## Dmel\CG7702 – LP06937p in Drosophila melanogaster

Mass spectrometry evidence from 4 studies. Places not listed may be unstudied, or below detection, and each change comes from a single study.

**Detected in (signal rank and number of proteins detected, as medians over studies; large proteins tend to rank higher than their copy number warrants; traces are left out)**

- midgut | #1200 of 2400 (1 study)
- testis | #2000 of 5700 (1 study)
- larva | #2700 of 5100 (2 studies, 2200 to 3100)
- prepupa | #3200 of 6900 (1 study)

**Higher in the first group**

- POLγ exonuclease-deficient mtDNA mutator vs tamas wild-type control — fat body of third instar Drosophila melanogaster larvae — 2.9-fold (n=4)
- Lsp2 knockdown vs control — Drosophila melanogaster prepupae — 1.7-fold (n=6)